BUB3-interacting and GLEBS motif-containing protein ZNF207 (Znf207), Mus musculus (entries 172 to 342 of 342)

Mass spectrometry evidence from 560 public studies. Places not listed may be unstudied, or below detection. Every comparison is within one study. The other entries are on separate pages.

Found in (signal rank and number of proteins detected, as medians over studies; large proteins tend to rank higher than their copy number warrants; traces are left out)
  intestinal organoids; rank 1800 of 4600 (3 studies, 1300 to 2000)
  glomeruli; rank 2700 of 9700 (1 study)
  abscess interface (Mus musculus with Staphylococcus aureus); rank 1300 of 2200 (1 study)
  hippocampal neurons; rank 2400 of 7300 (2 studies, 1900 to 2900)
  distal colon; rank 2100 of 6000 (1 study)
  morula; rank 1800 of 4300 (2 studies, 760 to 2900)
  pancreatic cancer organoids; rank 2000 of 5100 (1 study)
  glomerular endothelial cells; rank 1800 of 4000 (1 study)
  kidney; rank 2300 of 6600 (13 studies, middle half 1500 to 2600)
  sciatic nerve; rank 2300 of 6400 (5 studies, 1800 to 3500)
  kidney medullary cells; rank 1800 of 4200 (1 study)
  hepatocytes; rank 1800 of 3900 (5 studies, 980 to 3000)
  hippocampal CA pyramidal cell layer; rank 1800 of 3800 (1 study)
  proximal colon; rank 2200 of 5900 (1 study)
  thoracic aorta; rank 2600 of 7900 (1 study)
  Hoxb8-derived macrophages; rank 2100 of 5100 (2 studies, 2000 to 2100)
  forebrain; rank 2500 of 7600 (1 study)
  primary hepatocytes; rank 2000 of 4900 (2 studies)
  peripheral nerve; rank 1600 of 2900 (1 study)
  bone marrow monocytes; rank 1900 of 4100 (1 study)
  visceral adipose tissue; rank 2300 of 6300 (2 studies, 1200 to 3500)
  EpH4 cells; rank 1200 of 1800 (1 study)
  Hepa 1-6 cells; rank 2600 of 7800 (1 study)
  cerebral cortex; rank 2400 of 6500 (10 studies, middle half 2200 to 2700)
  peritoneal mast cells; rank 2000 of 4700 (1 study)
  liver; rank 2200 of 5300 (55 studies, middle half 1800 to 2800)
  dorsal root ganglion; rank 2700 of 7900 (3 studies, 2400 to 3400)
  C2C12 myotubes; rank 1900 of 3700 (4 studies, 1400 to 2400)
  granulosa cells; rank 1700 of 3200 (1 study)
  hypothalamus; rank 2400 of 6200 (6 studies, 520 to 3100)
  brain endothelial cells; rank 2200 of 4900 (4 studies, 980 to 3600)
  skeletal muscle; rank 1900 of 3700 (5 studies, 1700 to 3800)
  cortico-hippocampal neurons; rank 2000 of 3800 (1 study)
  tibialis anterior muscle; rank 1700 of 3000 (1 study)
  right ventricle; rank 2200 of 4800 (2 studies, 2100 to 2400)
  striatum; rank 2500 of 6100 (6 studies, 1900 to 4500)
  sublingual gland; rank 2000 of 3900 (1 study)
  prostate; rank 1800 of 3100 (2 studies)
  brain; rank 2500 of 5800 (28 studies, middle half 1900 to 3200)
  alveolar macrophages; rank 2100 of 4000 (1 study)
  subcutaneous adipose tissue; rank 2600 of 6200 (2 studies, 1600 to 3600)
  brainstem; rank 2300 of 5000 (2 studies, 2100 to 2600)
  mesangial cells; rank 2000 of 3500 (1 study)
  embryo head; rank 2900 of 7400 (1 study)
  hippocampus; rank 2500 of 5400 (22 studies, middle half 1800 to 3000)
  osteoclasts; rank 2000 of 3400 (1 study)
  spinal cord neural stem cells; rank 2500 of 5400 (1 study)
  heart; rank 2400 of 4900 (11 studies, middle half 2200 to 2900)
  lymph node T cells; rank 2900 of 7000 (1 study)
  back skin; rank 2100 of 3600 (1 study)
  oocytes and preimplantation embryos; rank 1800 of 2600 (1 study)
  reprogrammed hepatocytes; rank 2200 of 3800 (1 study)
  brown adipose tissue; rank 2600 of 5300 (6 studies, 1100 to 3800)
  small intestine epithelium; rank 2300 of 4200 (2 studies, 1300 to 3300)
  colon epithelium (Mus musculus with Citrobacter rodentium); rank 2900 of 6300 (1 study)
  late 1-cell embryo; rank 2600 of 5200 (2 studies, 2100 to 3200)
  ML-1 cells; rank 3000 of 7000 (1 study)
  lung fibroblasts; rank 3100 of 7100 (1 study)
  left ventricle; rank 2500 of 4900 (4 studies, 2100 to 3100)
  MII oocytes; rank 2600 of 5200 (2 studies, 2200 to 3100)
  immortalized macrophages; rank 2600 of 4900 (1 study)
  lung neutrophils; rank 2400 of 4200 (1 study)
  induced regulatory T cells; rank 2300 of 3800 (1 study)
  activated CD4+ T cells; rank 2500 of 4600 (2 studies, 2000 to 3100)
  quadriceps muscle; rank 2100 of 3100 (1 study)
  3T3-L1 adipocytes; rank 2100 of 3000 (1 study)
  left atrium; rank 2800 of 5300 (2 studies, 2100 to 3400)
  forepaw; rank 2300 of 3500 (1 study)
  ventral tegmental area; rank 2200 of 3200 (1 study)
  synovial fluid cells; rank 2200 of 3100 (1 study)
  late 2-cell embryo; rank 2800 of 5200 (2 studies, 2200 to 3500)
  thalamus; rank 3700 of 8800 (1 study)
  submandibular gland; rank 2400 of 3900 (1 study)
  right atrium; rank 2900 of 5500 (2 studies, 2200 to 3700)
  pericytes; rank 2800 of 5000 (1 study)
  soleus muscle; rank 2800 of 4600 (4 studies, 1400 to 3200)
  oocytes; rank 2500 of 3700 (3 studies, 1700 to 2900)
  spinal cord macrophages; rank 3800 of 8400 (1 study)
  colon epithelial cells; rank 3200 of 5800 (4 studies, 1900 to 3900)
  cecum; rank 2700 of 4200 (1 study)
  hippocampal graft (Homo sapiens with Mus musculus); rank 3700 of 7600 (1 study)
  preosteoclasts; rank 3200 of 5600 (1 study)
  B16-F10 cells; rank 3700 of 7400 (1 study)
  corpus callosum; rank 3200 of 5100 (2 studies, 3100 to 3200)
  nucleus accumbens; rank 3300 of 5400 (1 study)
  prefrontal cortex; rank 3400 of 5100 (3 studies, 2100 to 3900)
  diaphragm; rank 4000 of 6100 (1 study)

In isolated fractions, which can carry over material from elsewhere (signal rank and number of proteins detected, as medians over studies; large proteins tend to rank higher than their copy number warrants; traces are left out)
  pachytene/diplotene/diakinesis spermatocytes, chromatin; rank 200 of 2000 (1 study)
  liver, nucleus; rank 290 of 2800 (1 study)
  liver, pericentric heterochromatin; rank 280 of 2100 (1 study)
  embryonic stem cells, nuclear extract; rank 360 of 3200 (2 studies, 340 to 370)
  stem cells, chromatin; rank 420 of 4300 (1 study)
  brain, pericentric heterochromatin; rank 390 of 2800 (1 study)
  brain, nucleus; rank 410 of 3100 (1 study)
  bone marrow, membranes; rank 860 of 8500 (1 study)
  embryonic fibroblasts, chromatin gradient fraction 2; rank 460 of 1900 (1 study)
  cortical cultures, culture medium (Mus musculus with Human alphaherpesvirus 1); rank 550 of 2600 (1 study)
  early differentiated embryonic stem cells, chromatin; rank 720 of 4200 (1 study)
  embryonic stem cells, nucleus; rank 720 of 4200 (3 studies, 210 to 1200)
  cortical cultures, culture medium; rank 560 of 2500 (1 study)
  embryonic stem cells, chromatin; rank 670 of 3500 (5 studies, 300 to 780)
  C2C12 cells, cytoplasm; rank 950 of 6900 (1 study)
  liver, nuclear extract; rank 950 of 6500 (1 study)
  bone marrow, cytoplasm; rank 1100 of 7300 (1 study)
  iKras PDAC cells, RNA-bound proteins (OOPS interface); rank 660 of 2600 (1 study)
  J774 macrophages, light membranes; rank 780 of 3100 (1 study)
  liver, extracellular matrix; rank 780 of 2800 (1 study)
  epiblast stem cells, chromatin; rank 930 of 4000 (1 study)
  kidney, nuclear extract; rank 1300 of 7200 (1 study)
  frontal cortex, synaptosomes; rank 850 of 3000 (1 study)
  hepatic stellate cells, membranes; rank 1100 of 3900 (1 study)
  lung, nuclear extract; rank 1500 of 7400 (1 study)
  pluripotent stem cells, chromatin; rank 1400 of 5600 (1 study)
  mesothelial cells, membranes; rank 1500 of 6000 (1 study)
  small intestinal epithelial cells, membranes; rank 1700 of 6400 (1 study)
  C2C12 cells, nucleus; rank 1700 of 5800 (1 study)

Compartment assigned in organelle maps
  nucleus; liver

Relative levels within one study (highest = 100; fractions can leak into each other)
  thymus 100, spleen 37
  blastocyst 100, morula 65, late 1-cell embryo 53, MII oocytes 52, down to 4-cell embryo 39
  microglia 100, cultured microglia 19, BV-2 cells 12
  liver 100, small intestine 75, kidney 71, large intestine 60, down to heart 26
  paw skin 100, dorsal root ganglion 33, sciatic nerve 19, dorsal spinal cord 16
  fractions of neural stem cells: nucleus 100, whole 59, cytosol 49
  cerebellum 100, olfactory bulb 58, tectum 47, septum 45, down to hippocampus 38
  fractions of 4T1 cells: large extracellular vesicles 100, 2800 g pellet 83, small extracellular vesicles 57, blebbisomes 22, down to motile vesicles 9

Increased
  3T3-L1 adipocytes differentiated in culture; Lactobacillus reuteri lysate vs untreated, day 2 of differentiation: 1.8-fold (n=4)
  secreted proteins in concentrated culture supernatant of mouse 9091 pancreatic cancer cells; trametinib plus nintedanib (3 days) vs untreated: 2.5-fold (n=3)
  secreted proteins in concentrated culture supernatant of mouse 9091 pancreatic cancer cells; trametinib plus nintedanib (7 days) vs untreated: 3.6-fold (n=3)
  naive CD4 T cells from mouse lymph nodes, FACS sorted and activated for 20 h on plate-bound anti-CD3 and anti-CD28; Cmtr1 conditional knockout vs control: 1.4-fold (n=4)
  blastocysts from C57BL/6J female x PWK/PhJ male mice, cultured in vitro from 8-cell embryos vs full-grown oocytes of C57BL/6J female mice; blastocyst vs full-grown oocyte: quantified only in Blastocyst (n=2)
  EpCAM+ colonic epithelial cells sorted from distal colon of C57BL/6 mice; C. rodentium-attached vs non-attached cells, wild-type infection at 6 dpi: 1.4-fold (n=3)
  cultured mouse cells with mutant ZNG1 vs cultured mouse cells with wild-type ZNG1; ZNG1 mutant vs wild type, both with Beng50: 1.8-fold (n=4)
  mouse embryonic stem cell-derived gastruloids; 48 h vs 0 h: 1.8-fold (n=3)
  mouse embryonic stem cell-derived gastruloids; 96 h vs 0 h: 2.2-fold (n=3)
  mouse embryonic stem cell-derived gastruloids; 120 h vs 0 h: 1.6-fold (n=3)
  hippocampus of 10-week-old male mice; CMTR1 conditional knockout (Emx1-Cre) vs wild type: 1.4-fold (n=4)
  immortalized mouse macrophages (wild type); LPS (6 h) vs untreated: 2.4-fold (n=3)
  immortalized mouse macrophages (wild type); LPS (24 h) vs untreated: 1.8-fold (n=3)
  immortalized mouse macrophages with CRISPR MARCKS knockout; LPS (6 h) vs untreated, in MARCKS knockout cells: 2.2-fold (n=3)
  immortalized mouse macrophages with CRISPR MARCKS knockout; LPS (24 h) vs untreated, in MARCKS knockout cells: 2.2-fold (n=3)
  mouse embryonic fibroblast (MEF) cells; osmotic stress (sucrose 450 mosm/L, 24 h) vs control medium, both Bpgm knockdown: 1.6-fold (n=5)
  sorted male germ cells from mouse testis; early pachytene vs zygotene spermatocytes: 1.9-fold (n=3)
  superior mesenteric artery of 14-week-old mice; smooth muscle-specific LRP1 knockout vs wild type: 1.8-fold (n=4)

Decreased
  primary B cells from mouse lymph nodes, activated in culture; LPS + IL-4 stimulation vs naive: 1.5-fold (n=3)
  splenic CD23+ B cells from mice, purified and stimulated in vitro; TLR9 ligand added vs none, in wild-type B cells stimulated with anti-IgM and anti-CD40: 1.6-fold (n=4)
  membrane fraction of bone marrow cells from INR leukemic mice co-cultured with bone marrow endothelial cells; Compound 27 Elovl1 inhibitor (7 days) vs vehicle: 2.7-fold (n=3)
  chromatin purified by SPACE from 46C mouse embryonic stem cells; 2i + LIF medium vs serum + LIF medium: 1.7-fold (n=2)
  neutrophils differentiated from mouse Hoxb8 cells for 4 days vs mouse Hoxb8 cell-derived progenitors, before differentiation; day 4 neutrophils vs day 0 progenitors, control cells: 1.7-fold (n=3)
  kidney of C57BL/6J mice; 4 weeks vs 1 week of age: 1.6-fold (n=10)
  lung tissue of mice; bleomycin vs saline, in Vcan heterozygous mice: 2-fold (n=3)
  oocytes isolated from mouse ovaries; postnatal day 10 vs day 5: 1.9-fold (n=6)

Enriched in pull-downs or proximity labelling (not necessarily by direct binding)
  streptavidin pull-downs of EdU-labelled DNA-bound proteins from murine polyomavirus-infected C57 mouse embryonic fibroblasts; EdU pulse vs DMSO control, harvested immediately: 2.6-fold (n=5)
  streptavidin pull-downs of EdU-labelled DNA-bound proteins from murine polyomavirus-infected C57 mouse embryonic fibroblasts; EdU pulse-chase (2 h) vs DMSO control with 2 h chase: 4.3-fold (n=5)
  nuclear extracts of mouse embryonic stem cells incubated with beads; Klf2 pull-down vs control pull-down: 5.8-fold (n=2, technical repeats)
  ChIP pull-downs of crosslinked chromatin from mouse R1E embryonic stem cells; TRF2 ChIP vs IgG ChIP: 2.2-fold (n=4)

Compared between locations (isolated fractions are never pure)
  extracellular vesicles from mouse 4T1 breast cancer cells; MoVes vs small EVs: 5.5-fold lower (n=3)
  extracellular vesicles from mouse 4T1 breast cancer cells; MoVes vs large EVs: 12-fold lower (n=3)
  Mus musculus; brain capillary fraction vs whole brain lysate: 1.8-fold higher (n=4)
  Mus musculus; cerebellum vs frontal cortex: 2.4-fold higher (n=8)
  Mus musculus; GFP-positive interneurons vs GFP-negative cells, both sham: 1.6-fold lower (n=6)
  Mus musculus; dentate gyrus granule cells vs CA pyramidal cells: 2.2-fold higher (n=2)
  Mus musculus; dorsal spinal cord vs dorsal root ganglia: 2-fold lower (n=6)
  fractions of E14 mouse embryonic stem cells; nuclear extract vs cytosolic fraction: 4.5-fold higher (n=2)
  FACS-sorted cells from mouse embryonic stem cell-derived gastruloids; BFP-positive vs reporter-negative cells: 1.6-fold higher (n=3)
  mouse neural stem cells; nucleus vs whole cell input: 1.7-fold higher (n=4)
  mouse neural stem cells; nucleus vs cytosol: 1.9-fold higher (n=4)
  Mus musculus; podocytes vs endothelial cells: 1.8-fold lower (n=5)
  Mus musculus T-cell blasts; TIS vs parental cell lysate: 5-fold lower (n=3)
  Mus musculus T-cell blasts; exosomes vs parental cell lysate: 15-fold lower (n=3)
  Mus musculus T-cell blasts; exosomes vs parental cell lysate: 6-fold lower (n=3)
  Mus musculus; thymus vs spleen: 2.2-fold higher (n=3)